**myhc4 Myosin heavy chain 4, Danio rerio**

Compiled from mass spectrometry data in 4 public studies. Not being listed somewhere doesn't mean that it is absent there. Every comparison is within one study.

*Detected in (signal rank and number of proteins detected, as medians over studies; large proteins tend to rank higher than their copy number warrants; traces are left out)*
• atrium — rank 58 of 5300 (1 study)
• eye — rank 850 of 2700 (1 study)
• ventricle — rank 1300 of 5000 (1 study)
• larval trunk — rank 2500 of 6800 (1 study)

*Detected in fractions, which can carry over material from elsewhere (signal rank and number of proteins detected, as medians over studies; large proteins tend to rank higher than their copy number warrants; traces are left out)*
• skeletal muscle, mitochondria — rank 1 of 1100 (1 study)